**NCAN (Neurocan) in Macaca fascicularis [A0A2K5VGK7]**

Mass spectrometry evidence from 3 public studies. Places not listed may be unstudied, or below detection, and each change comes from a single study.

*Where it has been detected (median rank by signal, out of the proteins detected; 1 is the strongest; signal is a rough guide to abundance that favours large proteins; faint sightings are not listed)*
cerebral cortex — #360 of 5300 (1 study)
cerebrospinal fluid — #200 of 640 (1 study)
spinal cord — #1200 of 5200 (1 study)

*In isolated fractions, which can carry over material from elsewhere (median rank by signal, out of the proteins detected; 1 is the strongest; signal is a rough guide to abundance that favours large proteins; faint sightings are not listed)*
cerebral cortex, synaptosomes — #270 of 7900 (1 study)